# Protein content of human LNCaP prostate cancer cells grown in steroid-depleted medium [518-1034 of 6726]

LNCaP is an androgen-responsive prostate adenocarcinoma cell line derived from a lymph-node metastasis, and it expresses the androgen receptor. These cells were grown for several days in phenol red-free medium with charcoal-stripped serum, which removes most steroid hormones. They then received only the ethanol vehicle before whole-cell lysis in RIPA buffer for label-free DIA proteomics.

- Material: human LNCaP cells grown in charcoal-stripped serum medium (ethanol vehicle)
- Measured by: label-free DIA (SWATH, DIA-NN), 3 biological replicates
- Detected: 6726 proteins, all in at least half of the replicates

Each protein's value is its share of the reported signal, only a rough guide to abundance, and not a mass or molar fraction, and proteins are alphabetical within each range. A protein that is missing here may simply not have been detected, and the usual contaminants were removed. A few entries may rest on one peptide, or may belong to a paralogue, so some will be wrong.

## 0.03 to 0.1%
- AHSA1 (Activator of 90 kDa heat shock protein ATPase homolog 1)
- AK6 (Adenylate kinase isoenzyme 6)
- ALDH9A1 (4-trimethylaminobutyraldehyde dehydrogenase)
- AP2B1 (AP-2 complex subunit beta)
- APEH (Acylamino-acid-releasing enzyme)
- ATP5MJ (ATP synthase F(0) complex subunit j, mitochondrial)
- ATP5MK (ATP synthase F(0) complex subunit k, mitochondrial)
- CAPRIN1 (Caprin-1)
- CAT (Catalase)
- CBX3 (Chromobox protein homolog 3)
- CHORDC1 (Cysteine and histidine-rich domain-containing protein 1)
- CNPY2 (Protein canopy homolog 2)
- COPA (Coatomer subunit alpha)
- COPB1 (Coatomer subunit beta)
- COPB2 (Coatomer subunit beta')
- COX5B (Cytochrome c oxidase subunit 5B, mitochondrial)
- COX6C (Cytochrome c oxidase subunit 6C)
- CTNNA1 (Catenin alpha-1)
- CTPS1 (CTP synthase 1)
- CYB5A (Cytochrome b5)
- CYC1 (Cytochrome c1, heme protein, mitochondrial)
- DARS1 (Aspartate--tRNA ligase, cytoplasmic)
- DDX6 (Probable ATP-dependent RNA helicase DDX6)
- DHX15 (ATP-dependent RNA helicase DHX15)
- DLAT (Dihydrolipoyllysine-residue acetyltransferase component of pyruvate dehydrogenase complex, mitochondrial)
- DUT (Deoxyuridine 5'-triphosphate nucleotidohydrolase, mitochondrial)
- EIF3B (Eukaryotic translation initiation factor 3 subunit B)
- EIF3E (Eukaryotic translation initiation factor 3 subunit E)
- EIF3F (Eukaryotic translation initiation factor 3 subunit F)
- EIF3K (Eukaryotic translation initiation factor 3 subunit K)
- EIF4A3 (Eukaryotic initiation factor 4A-III)
- EIF4B (Eukaryotic translation initiation factor 4B)
- EIF4H (Eukaryotic translation initiation factor 4H)
- EPB41 (Protein 4.1)
- ETF1 (Eukaryotic peptide chain release factor subunit 1)
- FDPS (Farnesyl pyrophosphate synthase)
- FKBP10 (Peptidyl-prolyl cis-trans isomerase FKBP10)
- FXR2 (RNA-binding protein FXR2)
- GAMT (Guanidinoacetate N-methyltransferase)
- GART (Trifunctional purine biosynthetic protein adenosine-3)
- GCN1 (Stalled ribosome sensor GCN1)
- GCSH (Glycine cleavage system H protein, mitochondrial)
- GLOD4 (Glyoxalase domain-containing protein 4)
- GLRX3 (Glutaredoxin-3)
- GNAI3 (Guanine nucleotide-binding protein G(i) subunit alpha-3)
- HADHA (Trifunctional enzyme subunit alpha, mitochondrial)
- HADHB (Trifunctional enzyme subunit beta, mitochondrial)
- HARS1 (Histidine--tRNA ligase, cytoplasmic)
- HMGB2 (High mobility group protein B2)
- HNRNPH2 (Heterogeneous nuclear ribonucleoprotein H2)
- HYOU1 (Hypoxia up-regulated protein 1)
- IPO7 (Importin-7)
- KPNA2 (Importin subunit alpha-1)
- LCP1 (Plastin-2)
- LETM1 (Mitochondrial proton/calcium exchanger protein)
- LMAN2 (Vesicular integral-membrane protein VIP36)
- LYPLA1 (Acyl-protein thioesterase 1)
- MAGOHB (Protein mago nashi homolog 2)
- MANF (Mesencephalic astrocyte-derived neurotrophic factor)
- MAP4 (Microtubule-associated protein 4)
- MAP7 (Ensconsin)
- MAP7D1 (MAP7 domain-containing protein 1)
- MARCKSL1 (MARCKS-related protein)
- MARS1 (Methionine--tRNA ligase, cytoplasmic)
- MATR3 (Matrin-3)
- MCM2 (DNA replication licensing factor MCM2)
- MCM4 (DNA replication licensing factor MCM4)
- MT-ATP6 (ATP synthase F(0) complex subunit a)
- MYDGF (Myeloid-derived growth factor)
- NANS (N-acetylneuraminate-9-phosphate synthase)
- NDUFA4 (Cytochrome c oxidase subunit NDUFA4)
- NFIX (Nuclear factor 1 X-type)
- NOLC1 (Nucleolar and coiled-body phosphoprotein 1)
- NOP56 (Nucleolar protein 56)
- NOP58 (Nucleolar protein 58)
- NPM3 (Nucleoplasmin-3)
- OCIAD1 (OCIA domain-containing protein 1)
- OTUB1 (Ubiquitin thioesterase OTUB1)
- PAFAH1B3 (Platelet-activating factor acetylhydrolase IB subunit alpha1)
- PDHA1 (Pyruvate dehydrogenase E1 component subunit alpha, somatic form, mitochondrial)
- PDHB (Pyruvate dehydrogenase E1 component subunit beta, mitochondrial)
- PGP (Glycerol-3-phosphate phosphatase)
- PPP2CB (Serine/threonine-protein phosphatase 2A catalytic subunit beta isoform)
- PRPF19 (Pre-mRNA-processing factor 19)
- PSMB2 (Proteasome subunit beta type-2)
- PSMB5 (Proteasome subunit beta type-5)
- PSMB7 (Proteasome subunit beta type-7)
- PSMC1 (26S proteasome regulatory subunit 4)
- PSMC4 (26S proteasome regulatory subunit 6B)
- PSMC5 (26S proteasome regulatory subunit 8)
- PSMD1 (26S proteasome non-ATPase regulatory subunit 1)
- PSMD11 (26S proteasome non-ATPase regulatory subunit 11)
- PSMD13 (26S proteasome non-ATPase regulatory subunit 13)
- PSMD14 (26S proteasome non-ATPase regulatory subunit 14)
- PSMD3 (26S proteasome non-ATPase regulatory subunit 3)
- PSMD8 (26S proteasome non-ATPase regulatory subunit 8)
- PSMD9 (26S proteasome non-ATPase regulatory subunit 9)
- PSME1 (Proteasome activator complex subunit 1)
- PSME3 (Proteasome activator complex subunit 3)
- PSPC1 (Paraspeckle component 1)
- PYGB (Glycogen phosphorylase, brain form)
- RARS1 (Arginine--tRNA ligase, cytoplasmic)
- RASA1 (Ras GTPase-activating protein 1)
- RBM3 (RNA-binding protein 3)
- RBMX (RNA-binding motif protein, X chromosome)
- RCC1 (Regulator of chromosome condensation)
- RCN1 (Reticulocalbin-1)
- RPL38 (Large ribosomal subunit protein eL38)
- RPS27L (Ribosomal protein eS27-like)
- RRM1 (Ribonucleoside-diphosphate reductase large subunit)
- RRP1B (Ribosomal RNA processing protein 1 homolog B)
- RTN4 (Reticulon-4)
- RUVBL2 (RuvB-like 2)
- SARS1 (Serine--tRNA ligase, cytoplasmic)
- SEC61A1 (Protein transport protein Sec61 subunit alpha isoform 1)
- SF3B3 (Splicing factor 3B subunit 3)
- SLC25A1 (Tricarboxylate transport protein, mitochondrial)
- SLIRP (SRA stem-loop-interacting RNA-binding protein, mitochondrial)
- SNRNP70 (U1 small nuclear ribonucleoprotein 70 kDa)
- SNRPGP15/SNRPG (Putative small nuclear ribonucleoprotein G-like protein 15)
- SSB (Lupus La protein)
- SSBP1 (Single-stranded DNA-binding protein, mitochondrial)
- STRAP (Serine-threonine kinase receptor-associated protein)
- STRBP (Spermatid perinuclear RNA-binding protein)
- SUCLG1 (Succinate--CoA ligase [ADP/GDP-forming] subunit alpha, mitochondrial)
- SYPL1 (Synaptophysin-like protein 1)
- THRAP3 (Thyroid hormone receptor-associated protein 3)
- TMEM33 (Transmembrane protein 33)
- TUBB3 (Tubulin beta-3 chain)
- TXNL1 (Thioredoxin-like protein 1)
- UBE2E2 (Ubiquitin-conjugating enzyme E2 E2)
- UBE2K (Ubiquitin-conjugating enzyme E2 K)
- UBE2V1 (Ubiquitin-conjugating enzyme E2 variant 1)
- UQCRC2 (Cytochrome b-c1 complex subunit 2, mitochondrial)
- UQCRFS1 (Cytochrome b-c1 complex subunit Rieske, mitochondrial)
- USP14 (Ubiquitin carboxyl-terminal hydrolase 14)
- USP15 (Ubiquitin carboxyl-terminal hydrolase 15)
- VARS1 (Valine--tRNA ligase)
- VDAC3 (Non-selective voltage-gated ion channel VDAC3)
- VPS26A (Vacuolar protein sorting-associated protein 26A)
- VTA1 (Vacuolar protein sorting-associated protein VTA1 homolog)
- YARS1 (Tyrosine--tRNA ligase, cytoplasmic)

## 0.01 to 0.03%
- ABCE1 (ATP-binding cassette sub-family E member 1)
- ABHD12 (Lysophosphatidylserine lipase ABHD12)
- ACAA1 (3-ketoacyl-CoA thiolase, peroxisomal)
- ACADSB (Short/branched chain specific acyl-CoA dehydrogenase, mitochondrial)
- ACOT1 (Acyl-coenzyme A thioesterase 1)
- ACP1 (Low molecular weight phosphotyrosine protein phosphatase)
- ACSL1 (Long-chain-fatty-acid--CoA ligase 1)
- ACSL3 (Fatty acid CoA ligase Acsl3)
- ACTR1A (Alpha-centractin)
- ACTR3 (Actin-related protein 3)
- ACY1 (Aminoacylase-1)
- ADH5 (Alcohol dehydrogenase class-3)
- ADK (Adenosine kinase)
- ADRM1 (Proteasomal ubiquitin receptor ADRM1)
- AFG3L2 (Mitochondrial inner membrane m-AAA protease component AFG3L2)
- AHCYL1 (S-adenosylhomocysteine hydrolase-like protein 1)
- AIFM1 (Apoptosis-inducing factor 1, mitochondrial)
- AIMP1 (Aminoacyl tRNA synthase complex-interacting multifunctional protein 1)
- AK3 (GTP:AMP phosphotransferase AK3, mitochondrial)
- ALYREF (THO complex subunit 4)
- ANXA4 (Annexin A4)
- ANXA6 (Annexin A6)
- ANXA7 (Annexin A7)
- AP1B1 (AP-1 complex subunit beta-1)
- AP1G1 (AP-1 complex subunit gamma-1)
- AP1M2 (AP-1 complex subunit mu-2)
- AP2M1 (AP-2 complex subunit mu)
- AP2S1 (AP-2 complex subunit sigma)
- API5 (Apoptosis inhibitor 5)
- ARCN1 (Coatomer subunit delta)
- ARL3 (ADP-ribosylation factor-like protein 3)
- ARL8A (ADP-ribosylation factor-like protein 8A)
- ARPC1A (Actin-related protein 2/3 complex subunit 1A)
- ARPC2 (Actin-related protein 2/3 complex subunit 2)
- ATAD3A (ATPase family AAA domain-containing protein 3A)
- ATOX1 (Copper transport protein ATOX1)
- ATP1B3 (Sodium/potassium-transporting ATPase subunit beta-3)
- ATP5F1EP2 (ATP synthase subunit epsilon-like protein, mitochondrial)
- ATP6V0C (V-type proton ATPase 16 kDa proteolipid subunit c)
- ATP6V0D1 (V-type proton ATPase subunit d 1)
- ATP6V1A (V-type proton ATPase catalytic subunit A)
- ATP6V1B2 (V-type proton ATPase subunit B, brain isoform)
- BAG2 (BAG family molecular chaperone regulator 2)
- BAIAP2 (BAR/IMD domain-containing adapter protein 2)
- BCAT2 (Branched-chain-amino-acid aminotransferase, mitochondrial)
- BCLAF1 (Bcl-2-associated transcription factor 1)
- BLMH (Bleomycin hydrolase)
- BLVRA (Biliverdin reductase A)
- BOLA2 (BolA-like protein 2)
- BPNT1 (3'(2'),5'-bisphosphate nucleotidase 1)
- BROX (BRO1 domain-containing protein BROX)
- BTF3L4 (Transcription factor BTF3 homolog 4)
- BZW1 (eIF5-mimic protein 2)
- BZW2 (eIF5-mimic protein 1)
- CALU (Calumenin)
- CAP1 (Adenylyl cyclase-associated protein 1)
- CAPZB (F-actin-capping protein subunit beta)
- CCAR2 (Cell cycle and apoptosis regulator protein 2)
- CDC42 (Cell division control protein 42 homolog)
- CDH1 (Cadherin-1)
- CELF1 (CUGBP Elav-like family member 1)
- CHMP2A (Charged multivesicular body protein 2a)
- CIAPIN1 (Anamorsin)
- CISD2 (CDGSH iron-sulfur domain-containing protein 2)
- CISD3 (CDGSH iron-sulfur domain-containing protein 3, mitochondrial)
- CKM (Creatine kinase M-type)
- CLPB (Mitochondrial disaggregase)
- CLTA (Clathrin light chain A)
- COPG1 (Coatomer subunit gamma-1)
- COX5A (Cytochrome c oxidase subunit 5A, mitochondrial)
- CPSF6 (Cleavage and polyadenylation specificity factor subunit 6)
- CRKL (Crk-like protein)
- CRYL1 (Lambda-crystallin homolog)
- CSDE1 (Cold shock domain-containing protein E1)
- CTBP2 (C-terminal-binding protein 2)
- CTNNB1 (Catenin beta-1)
- CTNND1 (Catenin delta-1)
- CTSB (Cathepsin B)
- CTTN (Src substrate cortactin)
- DBT (Lipoamide acyltransferase component of branched-chain alpha-keto acid dehydrogenase complex, mitochondrial)
- DCTN2 (Dynactin subunit 2)
- DDAH1 (N(G),N(G)-dimethylarginine dimethylaminohydrolase 1)
- DDB1 (DNA damage-binding protein 1)
- DECR1 (2,4-dienoyl-CoA reductase [(3E)-enoyl-CoA-producing], mitochondrial)
- DEK (Protein DEK)
- DHCR24 (Delta(24)-sterol reductase)
- DHFR (Dihydrofolate reductase)
- DHRS4 (Dehydrogenase/reductase SDR family member 4)
- DIABLO (Diablo IAP-binding mitochondrial protein)
- DLD (Dihydrolipoyl dehydrogenase, mitochondrial)
- DNAJA1 (DnaJ homolog subfamily A member 1)
- DNAJA3 (DnaJ homolog subfamily A member 3, mitochondrial)
- DNAJC8 (DnaJ homolog subfamily C member 8)
- DPP3 (Dipeptidyl peptidase 3)
- DPP7 (Dipeptidyl peptidase 2)
- DPYSL5 (Dihydropyrimidinase-related protein 5)
- DRAP1 (Dr1-associated corepressor)
- DTYMK (Thymidylate kinase)
- EDF1 (Endothelial differentiation-related factor 1)
- EFTUD2 (116 kDa U5 small nuclear ribonucleoprotein component)
- EIF1AX (Eukaryotic translation initiation factor 1A, X-chromosomal)
- EIF2A (Eukaryotic translation initiation factor 2A)
- EIF2S2 (Eukaryotic translation initiation factor 2 subunit 2)
- EIF3A (Eukaryotic translation initiation factor 3 subunit A)
- EIF3C (Eukaryotic translation initiation factor 3 subunit C)
- EIF3D (Eukaryotic translation initiation factor 3 subunit D)
- EIF3G (Eukaryotic translation initiation factor 3 subunit G)
- EIF3I (Eukaryotic translation initiation factor 3 subunit I)
- EIF3L (Eukaryotic translation initiation factor 3 subunit L)
- EIF5 (Eukaryotic translation initiation factor 5)
- EIF5B (Eukaryotic translation initiation factor 5B)
- ELOB (Elongin-B)
- ELOC (Elongin-C)
- ENO3 (Beta-enolase)
- ENOPH1 (Enolase-phosphatase E1)
- ERGIC1 (Endoplasmic reticulum-Golgi intermediate compartment protein 1)
- ERLIN2 (Erlin-2)
- ERP44 (Endoplasmic reticulum resident protein 44)
- FARSA (Phenylalanine--tRNA ligase alpha subunit)
- FDXR (NADPH:adrenodoxin oxidoreductase, mitochondrial)
- FECH (Ferrochelatase, mitochondrial)
- FKBP2 (Peptidyl-prolyl cis-trans isomerase FKBP2)
- FLNB (Filamin-B)
- G6PD (Glucose-6-phosphate 1-dehydrogenase)
- GATD3 (Glutamine amidotransferase-like class 1 domain-containing protein 3, mitochondrial)
- GDI1 (Rab GDP dissociation inhibitor alpha)
- GET3 (ATPase GET3)
- GFM1 (Elongation factor G, mitochondrial)
- GHITM (Growth hormone-inducible transmembrane protein)
- GMPPB (Mannose-1-phosphate guanylyltransferase catalytic subunit beta)
- GNB2 (Guanine nucleotide-binding protein G(I)/G(S)/G(T) subunit beta-2)
- GNL3 (Guanine nucleotide-binding protein-like 3)
- GNS (N-acetylglucosamine-6-sulfatase)
- GRIPAP1 (GRIP1-associated protein 1)
- GRPEL1 (GrpE protein homolog 1, mitochondrial)
- GRSF1 (G-rich sequence factor 1)
- GSPT1 (Eukaryotic peptide chain release factor GTP-binding subunit ERF3A)
- GTF2I (General transcription factor II-I)
- GTPBP4 (GTP-binding protein 4)
- H1-0 (Histone H1.0)
- H1-10 (Histone H1.10)
- HAS1 (Hyaluronan synthase 1)
- HAT1 (Histone acetyltransferase type B catalytic subunit)
- HCFC1 (Host cell factor 1)
- HEBP2 (Heme-binding protein 2)
- HEXB (Beta-hexosaminidase subunit beta)
- HIGD1A (HIG1 domain family member 1A, mitochondrial)
- HMGB3 (High mobility group protein B3)
- HNRNPA0 (Heterogeneous nuclear ribonucleoprotein A0)
- HNRNPUL2 (Heterogeneous nuclear ribonucleoprotein U-like protein 2)
- HSD17B8 ((3R)-3-hydroxyacyl-CoA dehydrogenase)
- IDH3A (Isocitrate dehydrogenase [NAD] subunit alpha, mitochondrial)
- IGF2R (Cation-independent mannose-6-phosphate receptor)
- IMMT (MICOS complex subunit MIC60)
- IMPA1 (Inositol monophosphatase 1)
- INTS14 (Integrator complex subunit 14)
- ISG15 (Ubiquitin-like protein ISG15)
- ITGB1 (Integrin beta-1)
- IVD (Isovaleryl-CoA dehydrogenase, mitochondrial)
- JUP (Junction plakoglobin)
- KARS1 (Lysine--tRNA ligase)
- KDSR (3-ketodihydrosphingosine reductase)
- LAMP2 (Lysosome-associated membrane glycoprotein 2)
- LARS1 (Leucine--tRNA ligase, cytoplasmic)
- LIMCH1 (LIM and calponin homology domains-containing protein 1)
- LMAN1 (Protein ERGIC-53)
- LMNA (Prelamin-A/C)
- LMNB2 (Lamin-B2)
- LRRC47 (Leucine-rich repeat-containing protein 47)
- LRRK1 (Leucine-rich repeat serine/threonine-protein kinase 1)
- LSM4 (U6 snRNA-associated Sm-like protein LSm4)
- LSM8 (U6 snRNA-associated Sm-like protein LSm8)
- LTA4H (Leukotriene A-4 hydrolase)
- LUC7L2 (Putative RNA-binding protein Luc7-like 2)
- MAD2L1 (Mitotic spindle assembly checkpoint protein MAD2A)
- MAGEA10 (Melanoma-associated antigen 10)
- MAL2 (Protein MAL2)
- MAP1B (Microtubule-associated protein 1B)
- MAPK1 (Mitogen-activated protein kinase 1)
- MAPK15 (Mitogen-activated protein kinase 15)
- MAPRE1 (Microtubule-associated protein RP/EB family member 1)
- MAT2A (S-adenosylmethionine synthase isoform type-2)
- MCM3 (DNA replication licensing factor MCM3)
- MCM5 (DNA replication licensing factor MCM5)
- MCM6 (DNA replication licensing factor MCM6)
- MCTS1 (Malignant T-cell-amplified sequence 1)
- MME (Neprilysin)
- MPDU1 (Mannose-P-dolichol utilization defect 1 protein)
- MRPS28 (Small ribosomal subunit protein bS1m)
- MT-CO1 (Cytochrome c oxidase subunit 1)
- MTAP (S-methyl-5'-thioadenosine phosphorylase)
- MTARC1 (Mitochondrial amidoxime-reducing component 1)
- MTDH (Protein LYRIC)
- MYBBP1A (Myb-binding protein 1A)
- MYH10 (Myosin-10)
- MYL1/MYL3 (Myosin light chain 1/3, skeletal muscle isoform)
- NAMPT (Nicotinamide phosphoribosyltransferase)
- NAP1L4 (Nucleosome assembly protein 1-like 4)
- NAPA (Alpha-soluble NSF attachment protein)
- NAT10 (RNA cytidine acetyltransferase)
- NDUFB10 (NADH dehydrogenase [ubiquinone] 1 beta subcomplex subunit 10)
- NDUFV2 (NADH dehydrogenase [ubiquinone] flavoprotein 2, mitochondrial)
- NHERF1 (Na(+)/H(+) exchange regulatory cofactor NHE-RF1)
- NHP2 (H/ACA ribonucleoprotein complex subunit 2)
- NIPSNAP2 (Protein NipSnap homolog 2)
- NIT2 (Omega-amidase NIT2)
- NOMO1 (BOS complex subunit NOMO1)
- NPEPPS (Puromycin-sensitive aminopeptidase)
- NSF (Vesicle-fusing ATPase)
- NT5DC2 (5'-nucleotidase domain-containing protein 2)
- NUDCD2 (NudC domain-containing protein 2)
- NUDT21 (Cleavage and polyadenylation specificity factor subunit 5)
- NUDT5 (ADP-sugar pyrophosphatase)
- NUP210 (Nuclear pore membrane glycoprotein 210)
- PABPC4 (Polyadenylate-binding protein 4)
- PAK2 (Serine/threonine-protein kinase PAK 2)
- PC (Pyruvate carboxylase, mitochondrial)
- PCLAF (PCNA-associated factor)
- PCMT1 (Protein-L-isoaspartate(D-aspartate) O-methyltransferase)
- PCNP (PEST proteolytic signal-containing nuclear protein)
- PDAP1 (28 kDa heat- and acid-stable phosphoprotein)
- PDCD6IP (Programmed cell death 6-interacting protein)
- PDRG1 (p53 and DNA damage-regulated protein 1)
- PDXDC1 (Pyridoxal-dependent decarboxylase domain-containing protein 1)
- PFKL (ATP-dependent 6-phosphofructokinase, liver type)
- PFKM (ATP-dependent 6-phosphofructokinase, muscle type)
- PFN2 (Profilin-2)
- PGAM5 (Serine/threonine-protein phosphatase PGAM5, mitochondrial)
- PGM2 (Phosphopentomutase)
- PGRMC1 (Membrane-associated progesterone receptor component 1)
- PGRMC2 (Membrane-associated progesterone receptor component 2)
- PITPNA (Phosphatidylinositol transfer protein alpha isoform)
- PLEC (Plectin)
- PLGRKT (Plasminogen receptor (KT))
- PLXNB2 (Plexin-B2)
- PMM2 (Phosphomannomutase 2)
- PMPCB (Mitochondrial-processing peptidase subunit beta)
- PNPO (Pyridoxine-5'-phosphate oxidase)
- PPAT (Amidophosphoribosyltransferase)
- PPIF (Peptidyl-prolyl cis-trans isomerase F, mitochondrial)
- PPP1CB (Serine/threonine-protein phosphatase PP1-beta catalytic subunit)
- PPP1CC (Serine/threonine-protein phosphatase PP1-gamma catalytic subunit)
- PPP2R2A (Serine/threonine-protein phosphatase 2A 55 kDa regulatory subunit B alpha isoform)
- PPP3CA (Protein phosphatase 3 catalytic subunit alpha)
- PPT1 (Palmitoyl-protein thioesterase 1)
- PQBP1 (Polyglutamine-binding protein 1)
- PRKAR2A (cAMP-dependent protein kinase type II-alpha regulatory subunit)
- PRKD1 (Serine/threonine-protein kinase D1)
- PRMT5 (Protein arginine N-methyltransferase 5)
- PRPF8 (Pre-mRNA-processing-splicing factor 8)
- PRPS2 (Ribose-phosphate pyrophosphokinase 2)
- PSMA2 (Proteasome subunit alpha type-2)
- PSMB3 (Proteasome subunit beta type-3)
- PSMC3 (26S proteasome regulatory subunit 6A)
- PSMC6 (26S proteasome regulatory subunit 10B)
- PSMD12 (26S proteasome non-ATPase regulatory subunit 12)
- PSMD2 (26S proteasome non-ATPase regulatory subunit 2)
- PSMD4 (26S proteasome non-ATPase regulatory subunit 4)
- PSMD6 (26S proteasome non-ATPase regulatory subunit 6)
- PSMD7 (26S proteasome non-ATPase regulatory subunit 7)
- PSME2 (Proteasome activator complex subunit 2)
- PTGR2 (Prostaglandin reductase 2)
- PTPA (Serine/threonine-protein phosphatase 2A activator)
- PUF60 (Poly(U)-binding-splicing factor PUF60)
- PURA (Transcriptional activator protein Pur-alpha)
- PYCR2 (Pyrroline-5-carboxylate reductase 2)
- PYCR3 (Pyrroline-5-carboxylate reductase 3)
- QARS1 (Glutamine--tRNA ligase)
- RAB18 (Ras-related protein Rab-18)
- RAB21 (Ras-related protein Rab-21)
- RAB2A (Ras-related protein Rab-2A)
- RAB35 (Ras-related protein Rab-35)
- RAB3D (Ras-related protein Rab-3D)
- RAB6A (Ras-related protein Rab-6A)
- RAD23A (UV excision repair protein RAD23 homolog A)
- RAD50 (DNA repair protein RAD50)
- RALY (RNA-binding protein Raly)
- RANGAP1 (Ran GTPase-activating protein 1)
- RAP1A (Ras-related protein Rap-1A)
- RBM14 (RNA-binding protein 14)
- RBM39 (RNA-binding protein 39)
- RBM4 (RNA-binding protein 4)
- RBM8A (RNA-binding protein 8A)
- RDX (Radixin)
- RFX1 (MHC class II regulatory factor RFX1)
- RHOC (Rho-related GTP-binding protein RhoC)
- RNH1 (Ribonuclease inhibitor)
- RNPEP (Aminopeptidase B)
- RPA1 (Replication protein A 70 kDa DNA-binding subunit)
- RPA2 (Replication protein A 32 kDa subunit)
- RPA3 (Replication protein A 14 kDa subunit)
- RPL37A (Large ribosomal subunit protein eL43)
- RPN2 (Dolichyl-diphosphooligosaccharide--protein glycosyltransferase subunit 2)
- RPS24 (Small ribosomal subunit protein eS24)
- RSL1D1 (Ribosomal L1 domain-containing protein 1)
- RTCB (RNA-splicing ligase RtcB homolog)
- RTN3 (Reticulon-3)
- SAP18 (Histone deacetylase complex subunit SAP18)
- SARNP (SAP domain-containing ribonucleoprotein)
- SDHB (Succinate dehydrogenase [ubiquinone] iron-sulfur subunit, mitochondrial)
- SEC13 (Protein SEC13 homolog)
- SEC22B (Vesicle-trafficking protein SEC22b)
- SEC23B (Protein transport protein Sec23B)
- SEC31A (Protein transport protein Sec31A)
- SEPTIN11 (Septin-11)
- SEPTIN2 (Septin-2)
- SEPTIN7 (Septin-7)
- SF3A3 (Splicing factor 3A subunit 3)
- SF3B1 (Splicing factor 3B subunit 1)
- SF3B2 (Splicing factor 3B subunit 2)
- SGTA (Small glutamine-rich tetratricopeptide repeat-containing protein alpha)
- SKP1 (S-phase kinase-associated protein 1)
- SMARCA5 (SWI/SNF-related matrix-associated actin-dependent regulator of chromatin subfamily A member 5)
- SMS (Spermine synthase)
- SNRNP200 (U5 small nuclear ribonucleoprotein 200 kDa helicase)
- SNRPA (U1 small nuclear ribonucleoprotein A)
- SNRPA1 (U2 small nuclear ribonucleoprotein A')
- SNW1 (SNW domain-containing protein 1)
- SRP14 (Signal recognition particle 14 kDa protein)
- SRP54 (Signal recognition particle subunit SRP54)
- SRRM2 (Serine/arginine repetitive matrix protein 2)
- SRSF9 (Serine/arginine-rich splicing factor 9)
- SSR4 (Translocon-associated protein subunit delta)
- SSRP1 (FACT complex subunit SSRP1)
- STEAP2 (Metalloreductase STEAP2)
- STMN1 (Stathmin)
- STT3A (Dolichyl-diphosphooligosaccharide--protein glycosyltransferase subunit STT3A)
- SUMO1 (Small ubiquitin-related modifier 1)
- TAPT1 (Transmembrane anterior posterior transformation protein 1 homolog)
- TBCB (Tubulin-folding cofactor B)
- TBL3 (Transducin beta-like protein 3)
- TCEA1 (Transcription elongation factor A protein 1)
- TDP1 (Tyrosyl-DNA phosphodiesterase 1)
- TECR (Very-long-chain enoyl-CoA reductase)
- TFAM (Transcription factor A, mitochondrial)
- THEM6 (Protein THEM6)
- THOP1 (Thimet oligopeptidase)
- TIAL1 (Nucleolysin TIAR)
- TIMM13 (Mitochondrial import inner membrane translocase subunit Tim13)
- TIMM50 (Mitochondrial import inner membrane translocase subunit TIM50)
- TMED4 (Transmembrane emp24 domain-containing protein 4)
- TMEM205 (Transmembrane protein 205)
- TNPO1 (Transportin-1)
- TNPO2 (Transportin-2)
- TOMM40 (Mitochondrial import receptor subunit TOM40 homolog)
- TOP1 (DNA topoisomerase 1)
- TPD52 (Tumor protein D52)
- TPD52L2 (Tumor protein D54)
- TPM3 (Tropomyosin alpha-3 chain)
- TPP1 (Tripeptidyl-peptidase 1)
- TPR (Nucleoprotein TPR)
- TRMT112 (Multifunctional methyltransferase subunit TRM112-like protein)
- TTLL12 (Tubulin--tyrosine ligase-like protein 12)
- TXNDC12 (Thioredoxin domain-containing protein 12)
- UAP1 (UDP-N-acetylhexosamine pyrophosphorylase)
- UBE2L3 (Ubiquitin-conjugating enzyme E2 L3)
- UBQLN1 (Ubiquilin-1)
- UFM1 (Ubiquitin-fold modifier 1)
- UPF1 (Regulator of nonsense transcripts 1)
- UQCR10 (Cytochrome b-c1 complex subunit 9)
- UQCRC1 (Cytochrome b-c1 complex subunit 1, mitochondrial)
- USO1 (General vesicular transport factor p115)
- USP5 (Ubiquitin carboxyl-terminal hydrolase 5)
- VAPA (Vesicle-associated membrane protein-associated protein A)
- VAT1 (Synaptic vesicle membrane protein VAT-1 homolog)
- VBP1 (Prefoldin subunit 3)
- VCL (Vinculin)
- VPS29 (Vacuolar protein sorting-associated protein 29)
- VPS4A (Vacuolar protein sorting-associated protein 4A)
- WDR11 (WD repeat-containing protein 11)
- WDR77 (Methylosome protein WDR77)
- XPOT (Exportin-T)
- YBX3 (Y-box-binding protein 3)
- YWHAH (14-3-3 protein eta)
- ZNF638 (Zinc finger protein 638)